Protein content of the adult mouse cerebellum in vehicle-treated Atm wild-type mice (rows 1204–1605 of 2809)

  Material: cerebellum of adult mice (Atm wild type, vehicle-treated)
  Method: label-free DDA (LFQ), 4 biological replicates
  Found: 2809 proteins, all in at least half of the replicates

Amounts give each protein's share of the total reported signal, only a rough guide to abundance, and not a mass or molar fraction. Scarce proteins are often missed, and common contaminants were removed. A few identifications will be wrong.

| Rank | Gene | Amount (ppm) | Seen in |
| --- | --- | --- | --- |
| 1204 | Anxa7 | 120 | 4/4 |
| 1205 | Caskin1 | 120 | 4/4 |
| 1206 | Wnk2 | 120 | 4/4 |
| 1207 | Snrpd2 | 120 | 4/4 |
| 1208 | Prep | 120 | 4/4 |
| 1209 | Psmd1 | 120 | 4/4 |
| 1210 | Cdc42ep4 | 120 | 4/4 |
| 1211 | Eps15l1 | 120 | 4/4 |
| 1212 | Txnl1 | 120 | 4/4 |
| 1213 | Pdcd6ip | 120 | 4/4 |
| 1214 | Nae1 | 120 | 4/4 |
| 1215 | Nckipsd | 120 | 4/4 |
| 1216 | Lsamp | 120 | 4/4 |
| 1217 | Eftud2 | 120 | 4/4 |
| 1218 | Gars1 | 120 | 4/4 |
| 1219 | Ppp2r5d | 120 | 4/4 |
| 1220 | Arhgap1 | 120 | 4/4 |
| 1221 | Dnpep | 120 | 4/4 |
| 1222 | Pcyt2 | 120 | 4/4 |
| 1223 | Scrn3 | 120 | 4/4 |
| 1224 | Tmx3 | 120 | 4/4 |
| 1225 | Epm2aip1 | 120 | 4/4 |
| 1226 | Gps1 | 120 | 4/4 |
| 1227 | Fam98b | 120 | 4/4 |
| 1228 | Cycs | 120 | 4/4 |
| 1229 | Cryz | 110 | 4/4 |
| 1230 | Txndc17 | 110 | 4/4 |
| 1231 | Nlgn2 | 110 | 4/4 |
| 1232 | Rps12 | 110 | 4/4 |
| 1233 | Ppp1r17 | 110 | 4/4 |
| 1234 | Thop1 | 110 | 4/4 |
| 1235 | Lypla2 | 110 | 4/4 |
| 1236 | Khdrbs1 | 110 | 4/4 |
| 1237 | Tpd52 | 110 | 4/4 |
| 1238 | Snx5 | 110 | 4/4 |
| 1239 | Gdpd1 | 110 | 4/4 |
| 1240 | Selenbp1/Selenbp2 | 110 | 4/4 |
| 1241 | Rps2 | 110 | 4/4 |
| 1242 | Pfas | 110 | 4/4 |
| 1243 | Psmd11 | 110 | 4/4 |
| 1244 | Pdia4 | 110 | 4/4 |
| 1245 | Psmc1 | 110 | 4/4 |
| 1246 | Hars1 | 110 | 4/4 |
| 1247 | Sgta | 110 | 4/4 |
| 1248 | Snrpc | 110 | 4/4 |
| 1249 | Eml2 | 110 | 4/4 |
| 1250 | Gmps | 110 | 4/4 |
| 1251 | Acot11 | 110 | 4/4 |
| 1252 | Mapre1 | 110 | 4/4 |
| 1253 | Myh11 | 110 | 4/4 |
| 1254 | Itm2b | 110 | 4/4 |
| 1255 | Gdap1l1 | 110 | 4/4 |
| 1256 | Mtatp8 | 110 | 2/4 |
| 1257 | Abhd16a | 110 | 4/4 |
| 1258 | Rps15a | 110 | 4/4 |
| 1259 | Scn2a | 110 | 4/4 |
| 1260 | Dpp10 | 110 | 4/4 |
| 1261 | Snx12 | 110 | 4/4 |
| 1262 | Ivd | 110 | 4/4 |
| 1263 | Sri | 110 | 4/4 |
| 1264 | Smap1 | 110 | 4/4 |
| 1265 | Nadk2 | 110 | 4/4 |
| 1266 | Ndrg4 | 110 | 4/4 |
| 1267 | Vps28 | 110 | 4/4 |
| 1268 | Psmc6 | 110 | 4/4 |
| 1269 | Pnp | 110 | 4/4 |
| 1270 | Srsf4 | 110 | 4/4 |
| 1271 | Slc25a25 | 110 | 4/4 |
| 1272 | Lnpk | 110 | 4/4 |
| 1273 | Plcb1 | 110 | 4/4 |
| 1274 | H1-1 | 110 | 4/4 |
| 1275 | Ilf3 | 110 | 4/4 |
| 1276 | Cops3 | 110 | 4/4 |
| 1277 | Atl2 | 110 | 4/4 |
| 1278 | Xpo1 | 110 | 4/4 |
| 1279 | Tsg101 | 110 | 4/4 |
| 1280 | Lgalsl | 110 | 4/4 |
| 1281 | Hspa2 | 110 | 4/4 |
| 1282 | Pip4k2b | 110 | 4/4 |
| 1283 | Psmd3 | 110 | 4/4 |
| 1284 | Prmt1 | 110 | 4/4 |
| 1285 | Sorbs1 | 110 | 4/4 |
| 1286 | Srsf10 | 110 | 3/4 |
| 1287 | Hibch | 110 | 4/4 |
| 1288 | Clint1 | 110 | 4/4 |
| 1289 | Actn1 | 110 | 4/4 |
| 1290 | Prmt5 | 110 | 4/4 |
| 1291 | Clpp | 110 | 4/4 |
| 1292 | Llgl1 | 110 | 4/4 |
| 1293 | Adcyap1r1 | 110 | 4/4 |
| 1294 | Cbr3 | 110 | 3/4 |
| 1295 | Ppp2cb | 110 | 3/4 |
| 1296 | Rhob | 110 | 4/4 |
| 1297 | Lsm8 | 110 | 4/4 |
| 1298 | Ubqln1 | 110 | 4/4 |
| 1299 | Pepd | 110 | 4/4 |
| 1300 | Ruvbl1 | 110 | 4/4 |
| 1301 | Atcay | 110 | 3/4 |
| 1302 | Serbp1 | 110 | 4/4 |
| 1303 | Snx1 | 110 | 4/4 |
| 1304 | Agk | 110 | 4/4 |
| 1305 | Prkaa1 | 110 | 4/4 |
| 1306 | Sf1 | 110 | 4/4 |
| 1307 | Wdr7 | 110 | 4/4 |
| 1308 | Slc8a1 | 100 | 4/4 |
| 1309 | Lamtor5 | 100 | 4/4 |
| 1310 | Clmn | 100 | 4/4 |
| 1311 | Klc2 | 100 | 4/4 |
| 1312 | Prkce | 100 | 4/4 |
| 1313 | Picalm | 100 | 4/4 |
| 1314 | Cadps2 | 100 | 4/4 |
| 1315 | Opa3 | 100 | 4/4 |
| 1316 | Acp1 | 100 | 4/4 |
| 1317 | Plcxd3 | 100 | 4/4 |
| 1318 | Tsfm | 100 | 4/4 |
| 1319 | Srrt | 100 | 4/4 |
| 1320 | Sema7a | 100 | 4/4 |
| 1321 | Hmgcl | 100 | 4/4 |
| 1322 | Cyfip1 | 100 | 4/4 |
| 1323 | Opcml | 100 | 4/4 |
| 1324 | Ranbp2 | 100 | 4/4 |
| 1325 | Ptbp2 | 100 | 4/4 |
| 1326 | Rap1gap | 100 | 4/4 |
| 1327 | Mtap | 100 | 4/4 |
| 1328 | Rheb | 100 | 4/4 |
| 1329 | Ppm1a | 100 | 4/4 |
| 1330 | Abhd14b | 100 | 4/4 |
| 1331 | Rpl26 | 100 | 3/4 |
| 1332 | Dnajb2 | 100 | 4/4 |
| 1333 | Eif3a | 100 | 4/4 |
| 1334 | Manf | 100 | 4/4 |
| 1335 | Mug1 | 100 | 4/4 |
| 1336 | Atg3 | 100 | 4/4 |
| 1337 | Ndufv3 | 100 | 4/4 |
| 1338 | Uba2 | 100 | 4/4 |
| 1339 | Smc3 | 100 | 4/4 |
| 1340 | Phpt1 | 100 | 4/4 |
| 1341 | Ddb1 | 100 | 4/4 |
| 1342 | Alcam | 100 | 4/4 |
| 1343 | Plcb3 | 99 | 4/4 |
| 1344 | Btf3l4 | 99 | 4/4 |
| 1345 | Mif | 99 | 4/4 |
| 1346 | Prune1 | 99 | 4/4 |
| 1347 | Syap1 | 99 | 4/4 |
| 1348 | Dnajb11 | 99 | 4/4 |
| 1349 | Ppp2r5e | 99 | 4/4 |
| 1350 | Septin7 | 99 | 4/4 |
| 1351 | Tfam | 99 | 4/4 |
| 1352 | Apeh | 99 | 4/4 |
| 1353 | Vta1 | 98 | 4/4 |
| 1354 | Diras2 | 98 | 4/4 |
| 1355 | Kif5b | 98 | 4/4 |
| 1356 | Puf60 | 98 | 4/4 |
| 1357 | Dgkz | 98 | 4/4 |
| 1358 | Chordc1 | 98 | 4/4 |
| 1359 | Atad3a | 98 | 4/4 |
| 1360 | Trim3 | 98 | 4/4 |
| 1361 | Rims1 | 98 | 4/4 |
| 1362 | Cul3 | 97 | 4/4 |
| 1363 | Arcn1 | 97 | 4/4 |
| 1364 | Alg2 | 97 | 4/4 |
| 1365 | Kif2a | 97 | 4/4 |
| 1366 | Trio | 97 | 4/4 |
| 1367 | Pgls | 97 | 4/4 |
| 1368 | Pfkl | 97 | 4/4 |
| 1369 | Epn2 | 97 | 4/4 |
| 1370 | Ca4 | 96 | 4/4 |
| 1371 | Ppme1 | 96 | 4/4 |
| 1372 | Mien1 | 96 | 4/4 |
| 1373 | Aspa | 96 | 4/4 |
| 1374 | Arhgef7 | 96 | 4/4 |
| 1375 | Sgip1 | 96 | 4/4 |
| 1376 | Snrpg | 96 | 4/4 |
| 1377 | Nfu1 | 96 | 4/4 |
| 1378 | Nit2 | 96 | 4/4 |
| 1379 | Cops6 | 96 | 4/4 |
| 1380 | Ccar2 | 96 | 4/4 |
| 1381 | Psmd12 | 96 | 4/4 |
| 1382 | Tmem65 | 96 | 4/4 |
| 1383 | Txn2 | 96 | 4/4 |
| 1384 | Acadvl | 95 | 4/4 |
| 1385 | Lrpap1 | 95 | 4/4 |
| 1386 | Map2k4 | 95 | 4/4 |
| 1387 | Iqsec1 | 95 | 4/4 |
| 1388 | Baiap2 | 95 | 4/4 |
| 1389 | Hdgfl2 | 95 | 4/4 |
| 1390 | Arfgap1 | 95 | 4/4 |
| 1391 | Rab8b | 94 | 4/4 |
| 1392 | Pdk2 | 94 | 4/4 |
| 1393 | Phf24 | 94 | 4/4 |
| 1394 | Kcnab2 | 94 | 4/4 |
| 1395 | Gabbr2 | 94 | 4/4 |
| 1396 | Lamc1 | 94 | 4/4 |
| 1397 | Pdcd6 | 94 | 4/4 |
| 1398 | Dync1i1 | 94 | 4/4 |
| 1399 | Gas7 | 93 | 4/4 |
| 1400 | Ly6h | 93 | 4/4 |
| 1401 | Pik3r4 | 93 | 4/4 |
| 1402 | Eif2s2 | 93 | 4/4 |
| 1403 | Cstf2 | 93 | 4/4 |
| 1404 | Chtop | 93 | 4/4 |
| 1405 | Tmed2 | 93 | 4/4 |
| 1406 | Dync1li2 | 93 | 4/4 |
| 1407 | Kpna4 | 92 | 4/4 |
| 1408 | Tcea1 | 92 | 4/4 |
| 1409 | Gstz1 | 92 | 4/4 |
| 1410 | Myh14 | 92 | 4/4 |
| 1411 | Hdhd2 | 92 | 4/4 |
| 1412 | Cdc37 | 92 | 4/4 |
| 1413 | Dao | 92 | 4/4 |
| 1414 | Slc38a3 | 92 | 4/4 |
| 1415 | Mras | 92 | 4/4 |
| 1416 | Dek | 92 | 4/4 |
| 1417 | Cbx1 | 92 | 4/4 |
| 1418 | Flna | 92 | 4/4 |
| 1419 | Mlec | 91 | 4/4 |
| 1420 | Me3 | 91 | 4/4 |
| 1421 | Tomm40 | 91 | 4/4 |
| 1422 | Acaa1a/Acaa1b | 91 | 4/4 |
| 1423 | Chmp6 | 91 | 3/4 |
| 1424 | Sh3bgrl | 91 | 3/4 |
| 1425 | Sh3gl1 | 91 | 4/4 |
| 1426 | Adam11 | 91 | 4/4 |
| 1427 | Ckap4 | 91 | 4/4 |
| 1428 | Stub1 | 91 | 4/4 |
| 1429 | Slc12a2 | 90 | 4/4 |
| 1430 | Crkl | 90 | 4/4 |
| 1431 | Usp15 | 90 | 4/4 |
| 1432 | Kyat3 | 90 | 3/4 |
| 1433 | Srp54 | 90 | 4/4 |
| 1434 | Nop56 | 90 | 4/4 |
| 1435 | Mcu | 90 | 4/4 |
| 1436 | Gatd1 | 90 | 4/4 |
| 1437 | Pfdn6 | 90 | 4/4 |
| 1438 | Cd82 | 90 | 4/4 |
| 1439 | Cirbp | 90 | 4/4 |
| 1440 | Bcl2l13 | 90 | 4/4 |
| 1441 | Itpa | 90 | 4/4 |
| 1442 | Tnc | 90 | 4/4 |
| 1443 | Copb1 | 90 | 4/4 |
| 1444 | Cacna2d1 | 89 | 4/4 |
| 1445 | Dync1i2 | 89 | 4/4 |
| 1446 | Ech1 | 89 | 3/4 |
| 1447 | Ddost | 89 | 4/4 |
| 1448 | Kpna3 | 89 | 4/4 |
| 1449 | Ftl1 | 89 | 4/4 |
| 1450 | Lrrc59 | 89 | 4/4 |
| 1451 | Scn2b | 89 | 4/4 |
| 1452 | Abhd12 | 88 | 3/4 |
| 1453 | Fdps | 88 | 4/4 |
| 1454 | Ssbp1 | 88 | 4/4 |
| 1455 | Nans | 88 | 4/4 |
| 1456 | Rnmt | 88 | 4/4 |
| 1457 | Nudt21 | 87 | 4/4 |
| 1458 | Txndc5 | 87 | 4/4 |
| 1459 | Dip2b | 87 | 4/4 |
| 1460 | Fech | 87 | 4/4 |
| 1461 | Aco1 | 87 | 4/4 |
| 1462 | Afg3l2 | 87 | 4/4 |
| 1463 | Idi1 | 87 | 4/4 |
| 1464 | Bri3bp | 87 | 3/4 |
| 1465 | Atad1 | 87 | 4/4 |
| 1466 | Ppm1h | 86 | 4/4 |
| 1467 | Ptpn11 | 86 | 4/4 |
| 1468 | Nudt2 | 86 | 4/4 |
| 1469 | Sptbn4 | 86 | 4/4 |
| 1470 | Oxsr1 | 86 | 4/4 |
| 1471 | Itsn1 | 86 | 4/4 |
| 1472 | Pgm3 | 86 | 4/4 |
| 1473 | Pcbp3 | 85 | 4/4 |
| 1474 | Tagln | 85 | 4/4 |
| 1475 | Mtx1 | 85 | 4/4 |
| 1476 | Mthfd1l | 85 | 4/4 |
| 1477 | Uba3 | 85 | 4/4 |
| 1478 | Ndufb11 | 85 | 4/4 |
| 1479 | Scarb2 | 85 | 4/4 |
| 1480 | Fat2 | 85 | 4/4 |
| 1481 | Ralb | 85 | 4/4 |
| 1482 | Tprg1l | 85 | 4/4 |
| 1483 | Adss1 | 85 | 4/4 |
| 1484 | Eps15 | 85 | 4/4 |
| 1485 | Slc44a1 | 85 | 4/4 |
| 1486 | Sord | 85 | 4/4 |
| 1487 | Gprin1 | 85 | 4/4 |
| 1488 | Ggct | 85 | 4/4 |
| 1489 | Pfdn1 | 84 | 4/4 |
| 1490 | Kbtbd11 | 84 | 4/4 |
| 1491 | Alad | 84 | 4/4 |
| 1492 | Kars1 | 84 | 4/4 |
| 1493 | Cacnb4 | 84 | 4/4 |
| 1494 | Csde1 | 84 | 4/4 |
| 1495 | Snx27 | 83 | 4/4 |
| 1496 | Dazap1 | 83 | 4/4 |
| 1497 | Cacybp | 83 | 4/4 |
| 1498 | Csnk2a2 | 83 | 4/4 |
| 1499 | Gsk3a | 83 | 4/4 |
| 1500 | Aldh3a2 | 83 | 4/4 |
| 1501 | Impact | 83 | 4/4 |
| 1502 | Map6d1 | 83 | 4/4 |
| 1503 | Cnn3 | 83 | 4/4 |
| 1504 | Slk | 83 | 4/4 |
| 1505 | Gria1 | 83 | 4/4 |
| 1506 | Cdkn1b | 83 | 4/4 |
| 1507 | Nfix | 82 | 4/4 |
| 1508 | Trim2 | 82 | 4/4 |
| 1509 | Arfgap2 | 82 | 4/4 |
| 1510 | Cald1 | 82 | 4/4 |
| 1511 | Uba5 | 82 | 4/4 |
| 1512 | Gripap1 | 82 | 4/4 |
| 1513 | App | 82 | 4/4 |
| 1514 | Prpf8 | 82 | 4/4 |
| 1515 | Ide | 82 | 4/4 |
| 1516 | Sccpdh | 82 | 4/4 |
| 1517 | Ptgr2 | 82 | 4/4 |
| 1518 | Nampt | 82 | 4/4 |
| 1519 | Rbm39 | 82 | 4/4 |
| 1520 | Por | 82 | 4/4 |
| 1521 | Nrxn3 | 82 | 4/4 |
| 1522 | Ogt | 82 | 4/4 |
| 1523 | Prxl2b | 82 | 4/4 |
| 1524 | Micos13 | 81 | 4/4 |
| 1525 | Ppm1b | 81 | 3/4 |
| 1526 | Mlf2 | 81 | 4/4 |
| 1527 | Snrpa1 | 81 | 4/4 |
| 1528 | Echdc1 | 81 | 4/4 |
| 1529 | Scn1b | 81 | 4/4 |
| 1530 | Clu | 81 | 4/4 |
| 1531 | Kif1a | 81 | 4/4 |
| 1532 | Dctn3 | 81 | 4/4 |
| 1533 | Pdcd5 | 81 | 4/4 |
| 1534 | Tsc22d1 | 81 | 3/4 |
| 1535 | Mtx2 | 81 | 4/4 |
| 1536 | Gabbr1 | 81 | 4/4 |
| 1537 | Adprh | 81 | 4/4 |
| 1538 | Patj | 81 | 4/4 |
| 1539 | RTRAF | 81 | 4/4 |
| 1540 | Bub3 | 81 | 4/4 |
| 1541 | Ca1 | 81 | 4/4 |
| 1542 | Rpl15 | 81 | 4/4 |
| 1543 | Ctnnd2 | 80 | 4/4 |
| 1544 | Sbf1 | 80 | 4/4 |
| 1545 | Scai | 80 | 4/4 |
| 1546 | Fn3krp | 80 | 4/4 |
| 1547 | Akr7a2 | 80 | 4/4 |
| 1548 | Atxn10 | 80 | 4/4 |
| 1549 | Asah1 | 80 | 4/4 |
| 1550 | Acsl1 | 80 | 4/4 |
| 1551 | Git1 | 80 | 4/4 |
| 1552 | Iscu | 80 | 4/4 |
| 1553 | Rbbp7 | 80 | 4/4 |
| 1554 | Sar1b | 80 | 3/4 |
| 1555 | Sec23a | 80 | 4/4 |
| 1556 | Pithd1 | 80 | 4/4 |
| 1557 | Abi2 | 80 | 4/4 |
| 1558 | Trap1 | 80 | 4/4 |
| 1559 | Psmd13 | 79 | 4/4 |
| 1560 | Lrpprc | 79 | 4/4 |
| 1561 | Selenom | 79 | 4/4 |
| 1562 | Tpp2 | 79 | 4/4 |
| 1563 | Twf2 | 79 | 4/4 |
| 1564 | Nrxn2 | 79 | 3/4 |
| 1565 | Dnajb6 | 79 | 4/4 |
| 1566 | Me2 | 79 | 4/4 |
| 1567 | Eif2s3x/Eif2s3y | 79 | 4/4 |
| 1568 | Arhgap35 | 79 | 4/4 |
| 1569 | Psmd9 | 79 | 4/4 |
| 1570 | Rogdi | 79 | 4/4 |
| 1571 | Lgi3 | 79 | 4/4 |
| 1572 | Snph | 79 | 4/4 |
| 1573 | Ranbp3 | 78 | 4/4 |
| 1574 | Clasp2 | 78 | 4/4 |
| 1575 | Stim1 | 78 | 4/4 |
| 1576 | Opalin | 78 | 3/4 |
| 1577 | Nmt1 | 78 | 4/4 |
| 1578 | Wbp2 | 78 | 4/4 |
| 1579 | Timm10 | 78 | 4/4 |
| 1580 | Sf3a3 | 78 | 4/4 |
| 1581 | Tpm2 | 78 | 4/4 |
| 1582 | Cadm1 | 78 | 4/4 |
| 1583 | Vwa8 | 78 | 4/4 |
| 1584 | Ktn1 | 78 | 4/4 |
| 1585 | Cavin1 | 78 | 4/4 |
| 1586 | Rrbp1 | 78 | 4/4 |
| 1587 | Cbs | 77 | 4/4 |
| 1588 | Wdr37 | 77 | 4/4 |
| 1589 | Cdh15 | 77 | 4/4 |
| 1590 | Rab5a | 77 | 4/4 |
| 1591 | Arpc5 | 77 | 4/4 |
| 1592 | Dock9 | 77 | 4/4 |
| 1593 | Ergic1 | 77 | 3/4 |
| 1594 | Usp9x | 77 | 4/4 |
| 1595 | Psma2 | 77 | 4/4 |
| 1596 | Dner | 77 | 4/4 |
| 1597 | Nos1 | 77 | 4/4 |
| 1598 | Cd99l2 | 76 | 4/4 |
| 1599 | Ephx1 | 76 | 4/4 |
| 1600 | Stk39 | 76 | 4/4 |
| 1601 | Kpna6 | 76 | 4/4 |
| 1602 | Shank2 | 76 | 4/4 |
| 1603 | Uqcc1 | 76 | 4/4 |
| 1604 | Ensa | 76 | 4/4 |
| 1605 | Comtd1 | 76 | 4/4 |